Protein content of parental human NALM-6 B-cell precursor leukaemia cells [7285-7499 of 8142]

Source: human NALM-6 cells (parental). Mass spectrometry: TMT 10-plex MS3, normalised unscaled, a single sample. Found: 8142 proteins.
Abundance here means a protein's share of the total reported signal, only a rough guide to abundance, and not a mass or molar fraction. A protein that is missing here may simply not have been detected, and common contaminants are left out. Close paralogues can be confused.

| Gene name | Description | Abundance (ppm) |
| --- | --- | --- |
| PIGX | GPI alpha-1,4-mannosyltransferase I, stabilizing subunit | 6.9 |
| ZNF91 | Zinc finger protein 91 | 6.9 |
| TAPBPL | Tapasin-related protein | 6.9 |
| CCDC28A | Coiled-coil domain-containing protein 28A | 6.9 |
| SETD5 | Histone-lysine N-methyltransferase SETD5 | 6.9 |
| AMOT | Angiomotin | 6.9 |
| TRAF3 | TNF receptor-associated factor 3 | 6.9 |
| PPP1R15B | Protein phosphatase 1 regulatory subunit 15B | 6.9 |
| TAF1A | TATA box-binding protein-associated factor RNA polymerase I subunit A | 6.9 |
| NUDT22 | Uridine diphosphate glucose pyrophosphatase NUDT22 | 6.9 |
| MCOLN1 | Mucolipin-1 | 6.9 |
| KIAA1324L | KIAA1324 like | 6.9 |
| ZNF101 | Zinc finger protein 101 | 6.9 |
| RGL2 | Ral guanine nucleotide dissociation stimulator-like 2 | 6.9 |
| KLF13 | Krueppel-like factor 13 | 6.8 |
| ORAI1 | Calcium release-activated calcium channel protein 1 | 6.8 |
| TMEM242 | Transmembrane protein 242 | 6.8 |
| CEP72 | Centrosomal protein of 72 kDa | 6.8 |
| TBKBP1 | TANK-binding kinase 1-binding protein 1 | 6.8 |
| USP12 | Ubiquitin carboxyl-terminal hydrolase 12 | 6.8 |
| GLCCI1 | Glucocorticoid-induced transcript 1 protein | 6.8 |
| ITGB5 | Integrin beta-5 | 6.8 |
| UBOX5 | RING finger protein 37 | 6.8 |
| ZNF280B | Zinc finger protein 280B | 6.7 |
| SPANXB1 | Sperm protein associated with the nucleus on the X chromosome B1 | 6.7 |
| LRRCC1 | Leucine-rich repeat and coiled-coil domain-containing protein 1 | 6.7 |
| SH3GL3 | Endophilin-A3 | 6.7 |
| STXBP6 | Syntaxin-binding protein 6 | 6.7 |
| ABHD6 | Monoacylglycerol lipase ABHD6 | 6.7 |
| ASPHD2 | Aspartate beta-hydroxylase domain-containing protein 2 | 6.7 |
| TPST1 | Protein-tyrosine sulfotransferase 1 | 6.7 |
| UCK1 | Uridine-cytidine kinase 1 | 6.7 |
| SETDB2 | Histone-lysine N-methyltransferase SETDB2 | 6.7 |
| LIN52 | Protein lin-52 homolog | 6.7 |
| MEX3D | RNA-binding protein MEX3D | 6.7 |
| SALL2 | Sal-like protein 2 | 6.7 |
| EZH1 | Histone-lysine N-methyltransferase EZH1 | 6.7 |
| SQOR | Sulfide:quinone oxidoreductase, mitochondrial | 6.6 |
| ASB1 | Ankyrin repeat and SOCS box protein 1 | 6.6 |
| DEPDC7 | DEP domain-containing protein 7 | 6.6 |
| NDST2 | Bifunctional heparan sulfate N-deacetylase/N-sulfotransferase 2 | 6.6 |
| PGBD1 | PiggyBac transposable element-derived protein 1 | 6.6 |
| SLC22A18 | solute carrier family 22 member 18 | 6.6 |
| TRPM4 | Transient receptor potential cation channel subfamily M member 4 | 6.6 |
| MFSD14B | Hippocampus abundant transcript-like protein 1 | 6.6 |
| CHCHD7 | Coiled-coil-helix-coiled-coil-helix domain-containing protein 7 | 6.6 |
| HYI | Putative hydroxypyruvate isomerase | 6.6 |
| ATN1 | Atrophin-1 | 6.6 |
| RNF11 | RING finger protein 11 | 6.6 |
| PRKACB | cAMP-dependent protein kinase catalytic subunit beta | 6.6 |
| STMN3 | Stathmin-3 | 6.5 |
| CRY1 | Cryptochrome-1 | 6.5 |
| WDR34 | WD repeat domain 34 | 6.5 |
| CEP70 | Centrosomal protein of 70 kDa | 6.5 |
| ABHD17A | Alpha/beta hydrolase domain-containing protein 17A | 6.5 |
| SDCCAG3 | serologically defined colon cancer antigen 3 | 6.5 |
| PRNP | prion protein | 6.5 |
| THBS1 | Thrombospondin-1 | 6.5 |
| FAM110A | Protein FAM110A | 6.5 |
| RNF141 | RING finger protein 141 | 6.5 |
| CMTM3 | CKLF-like MARVEL transmembrane domain-containing protein 3 | 6.5 |
| HELZ2 | 3'-5' exoribonuclease HELZ2 | 6.5 |
| PPM1K | Protein phosphatase Mn(2+)-dependent 1K | 6.5 |
| RHOH | Rho-related GTP-binding protein RhoH | 6.5 |
| MRPS18C | Small ribosomal subunit protein bS18m | 6.5 |
| SMIM13 | Small integral membrane protein 13 | 6.5 |
| UBE2D1 | Ubiquitin-conjugating enzyme E2 D1 | 6.5 |
| WDR25 | WD repeat-containing protein 25 | 6.4 |
| IRS1 | Insulin receptor substrate 1 | 6.4 |
| OMA1 | Metalloendopeptidase OMA1, mitochondrial | 6.4 |
| ENKD1 | Enkurin domain-containing protein 1 | 6.4 |
| FBXW8 | F-box/WD repeat-containing protein 8 | 6.4 |
| MUTYH | Adenine DNA glycosylase | 6.4 |
| RHPN2 | Rhophilin-2 | 6.4 |
| ERCC8 | DNA excision repair protein ERCC-8 | 6.4 |
| L3HYPDH | Trans-3-hydroxy-L-proline dehydratase | 6.4 |
| FANCF | Fanconi anemia group F protein | 6.4 |
| ZNF189 | Zinc finger protein 189 | 6.4 |
| NDST1 | Bifunctional heparan sulfate N-deacetylase/N-sulfotransferase 1 | 6.4 |
| PDE3B | cGMP-inhibited 3',5'-cyclic phosphodiesterase 3B | 6.4 |
| RNF7 | RING-box protein 2 | 6.4 |
| SEMA7A | Semaphorin-7A | 6.4 |
| KLHL24 | Kelch-like protein 24 | 6.4 |
| WDR60 | WD repeat domain 60 | 6.3 |
| TMEM208 | Transmembrane protein 208 | 6.3 |
| PIP5K1C | Phosphatidylinositol 4-phosphate 5-kinase type-1 gamma | 6.3 |
| ZXDC | Zinc finger protein ZXDC | 6.3 |
| TSPAN3 | Tetraspanin-3 | 6.3 |
| PAFAH2 | Platelet-activating factor acetylhydrolase 2, cytoplasmic | 6.3 |
| ANKRD36C | Ankyrin repeat domain-containing protein 36C | 6.3 |
| GK5 | Glycerol kinase 5 | 6.3 |
| SKI | Ski oncogene | 6.3 |
| GBP5 | Guanylate-binding protein 5 | 6.3 |
| SPATA2 | Spermatogenesis-associated protein 2 | 6.3 |
| SPOP | Speckle-type POZ protein | 6.3 |
| LYL1 | Protein lyl-1 | 6.3 |
| DEAF1 | Deformed epidermal autoregulatory factor 1 homolog | 6.3 |
| ZNF595 | Zinc finger protein 595 | 6.3 |
| FAM173A | family with sequence similarity 173 member A | 6.3 |
| CXXC5 | CXXC-type zinc finger protein 5 | 6.3 |
| CDKN1B | Cyclin-dependent kinase inhibitor 1B | 6.3 |
| CERS5 | Ceramide synthase 5 | 6.3 |
| BORCS8-MEF2B | BORCS8-MEF2B readthrough | 6.3 |
| YIF1A | Protein YIF1A | 6.2 |
| POLR3GL | DNA-directed RNA polymerase III subunit RPC7-like | 6.2 |
| MPV17L2 | Mpv17-like protein 2 | 6.2 |
| CLGN | Calmegin | 6.2 |
| HOXB4 | Homeobox protein Hox-B4 | 6.2 |
| NFIL3 | Nuclear factor interleukin-3-regulated protein | 6.2 |
| KMT5B | Histone-lysine N-methyltransferase KMT5B | 6.2 |
| C1orf116 | chromosome 1 open reading frame 116 | 6.2 |
| SIT1 | Signaling threshold-regulating transmembrane adapter 1 | 6.2 |
| LGALS9 | Galectin-9 | 6.2 |
| NR1H2 | Oxysterols receptor LXR-beta | 6.2 |
| CEP68 | Centrosomal protein of 68 kDa | 6.2 |
| TNIP2 | TNFAIP3-interacting protein 2 | 6.2 |
| CLEC2B | C-type lectin domain family 2 member B | 6.2 |
| GABARAPL1 | Gamma-aminobutyric acid receptor-associated protein-like 1 | 6.2 |
| ETFRF1 | Electron transfer flavoprotein regulatory factor 1 | 6.2 |
| RNF4 | E3 ubiquitin-protein ligase RNF4 | 6.2 |
| USP33 | Ubiquitin carboxyl-terminal hydrolase 33 | 6.2 |
| ACVR1 | Activin receptor type-1 | 6.2 |
| ABHD4 | (Lyso)-N-acylphosphatidylethanolamine lipase | 6.1 |
| MKRN3 | E3 ubiquitin-protein ligase makorin-3 | 6.1 |
| RNF170 | E3 ubiquitin-protein ligase RNF170 | 6.1 |
| MFSD1 | Lysosomal dipeptide transporter MFSD1 | 6.1 |
| TESK2 | Dual specificity testis-specific protein kinase 2 | 6.1 |
| HNRNPCL3 | Heterogeneous nuclear ribonucleoprotein C-like 3 | 6.1 |
| IPMK | Inositol polyphosphate multikinase | 6.1 |
| GTF2H5 | General transcription factor IIH subunit 5 | 6.1 |
| GPSM2 | G-protein-signaling modulator 2 | 6.1 |
| TMEM56 | transmembrane protein 56 | 6 |
| OGFOD3 | 2-oxoglutarate and iron-dependent oxygenase domain-containing protein 3 | 6 |
| PSEN1 | Presenilin-1 | 6 |
| NCOA4 | Nuclear receptor coactivator 4 | 6 |
| RTKN | Rhotekin | 6 |
| MPV17 | Mitochondrial inner membrane protein Mpv17 | 6 |
| GFI1B | Zinc finger protein Gfi-1b | 6 |
| ADSSL1 | adenylosuccinate synthase like 1 | 6 |
| TMPPE | Transmembrane protein with metallophosphoesterase domain | 6 |
| LGALS3 | Galectin-3 | 6 |
| TENM4 | Teneurin-4 | 6 |
| MINDY2 | Ubiquitin carboxyl-terminal hydrolase MINDY-2 | 6 |
| RCE1 | CAAX prenyl protease 2 | 6 |
| ACTN3 | Alpha-actinin-3 | 6 |
| SLC11A2 | Natural resistance-associated macrophage protein 2 | 5.9 |
| TTLL4 | Tubulin monoglutamylase TTLL4 | 5.9 |
| MTSS1L | MTSS1L, I-BAR domain containing | 5.9 |
| SELENOT | Thioredoxin reductase-like selenoprotein T | 5.9 |
| FN1 | Fibronectin | 5.9 |
| DPF1 | Zinc finger protein neuro-d4 | 5.9 |
| TM7SF2 | Delta(14)-sterol reductase TM7SF2 | 5.9 |
| ADCK1 | AarF domain-containing protein kinase 1 | 5.9 |
| PARD6B | Partitioning defective 6 homolog beta | 5.9 |
| ZNF296 | Zinc finger protein 296 | 5.9 |
| IPP | Actin-binding protein IPP | 5.9 |
| SETD1B | Histone-lysine N-methyltransferase SETD1B | 5.9 |
| ZNF267 | Zinc finger protein 267 | 5.9 |
| CHFR | E3 ubiquitin-protein ligase CHFR | 5.8 |
| CTCFL | Transcriptional repressor CTCFL | 5.8 |
| PDP2 | [Pyruvate dehydrogenase [acetyl-transferring]]-phosphatase 2, mitochondrial | 5.8 |
| FIZ1 | Flt3-interacting zinc finger protein 1 | 5.8 |
| ZNF410 | Zinc finger protein 410 | 5.8 |
| HSPA1L | Heat shock 70 kDa protein 1-like | 5.8 |
| B4GALT3 | Beta-1,4-galactosyltransferase 3 | 5.8 |
| CDCP1 | CUB domain-containing protein 1 | 5.8 |
| POC1B | POC1 centriolar protein homolog B | 5.8 |
| ERMAP | Erythroid membrane-associated protein | 5.8 |
| GLI4 | Zinc finger protein GLI4 | 5.8 |
| HSPA6 | Heat shock 70 kDa protein 6 | 5.8 |
| PKNOX1 | Homeobox protein PKNOX1 | 5.8 |
| SIRT7 | NAD-dependent protein deacetylase sirtuin-7 | 5.8 |
| RTL8C | retrotransposon Gag like 8C | 5.8 |
| ALKBH6 | Probable RNA/DNA demethylase ALKBH6 | 5.7 |
| SPATA13 | Spermatogenesis-associated protein 13 | 5.7 |
| PIGN | GPI ethanolamine phosphate transferase 1 | 5.7 |
| IFT172 | Intraflagellar transport protein 172 homolog | 5.7 |
| EBP | 3-beta-hydroxysteroid-Delta(8),Delta(7)-isomerase | 5.7 |
| RTP4 | Receptor-transporting protein 4 | 5.7 |
| CDK18 | Cyclin-dependent kinase 18 | 5.7 |
| TSC22D3 | TSC22 domain family protein 3 | 5.7 |
| MERTK | Tyrosine-protein kinase Mer | 5.7 |
| C6orf89 | Bombesin receptor-activated protein C6orf89 | 5.7 |
| SIMC1 | SUMO-interacting motif-containing protein 1 | 5.7 |
| PLEKHM1 | Pleckstrin homology domain-containing family M member 1 | 5.7 |
| CD320 | CD320 antigen | 5.7 |
| EID2 | EP300-interacting inhibitor of differentiation 2 | 5.7 |
| B4GALT7 | Beta-1,4-galactosyltransferase 7 | 5.7 |
| GNA12 | Guanine nucleotide-binding protein subunit alpha-12 | 5.7 |
| KIF3C | Kinesin-like protein KIF3C | 5.7 |
| CEP57L1 | Centrosomal protein CEP57L1 | 5.7 |
| FOXN3 | Forkhead box protein N3 | 5.6 |
| IFT57 | Intraflagellar transport protein 57 homolog | 5.6 |
| HIVEP3 | Transcription factor HIVEP3 | 5.6 |
| RUNDC1 | RUN domain-containing protein 1 | 5.6 |
| TTC38 | Tetratricopeptide repeat protein 38 | 5.6 |
| KLHL25 | Kelch-like protein 25 | 5.6 |
| PALMD | Palmdelphin | 5.6 |
| SNCA | Alpha-synuclein | 5.6 |
| OAS1 | 2'-5'-oligoadenylate synthase 1 | 5.6 |
| CYB561 | Transmembrane ascorbate-dependent reductase CYB561 | 5.6 |
| XK | Endoplasmic reticulum membrane adapter protein XK | 5.6 |
| SEL1L3 | Protein sel-1 homolog 3 | 5.6 |
| FAM78A | Protein FAM78A | 5.6 |
| MGAT4B | Alpha-1,3-mannosyl-glycoprotein 4-beta-N-acetylglucosaminyltransferase B | 5.6 |
| CCDC102A | Coiled-coil domain-containing protein 102A | 5.6 |
| DCAF12 | DDB1- and CUL4-associated factor 12 | 5.6 |
| CTDNEP1 | CTD nuclear envelope phosphatase 1 | 5.6 |
| ZNF652 | Zinc finger protein 652 | 5.6 |
| ALG10 | Dol-P-Glc:Glc(2)Man(9)GlcNAc(2)-PP-Dol alpha-1,2-glucosyltransferase | 5.6 |
| RWDD2B | RWD domain-containing protein 2B | 5.6 |
| ITPKB | Inositol-trisphosphate 3-kinase B | 5.6 |
| TVP23C | Golgi apparatus membrane protein TVP23 homolog C | 5.6 |
| MPP2 | MAGUK p55 subfamily member 2 | 5.6 |
| ZNF7 | Zinc finger protein 7 | 5.6 |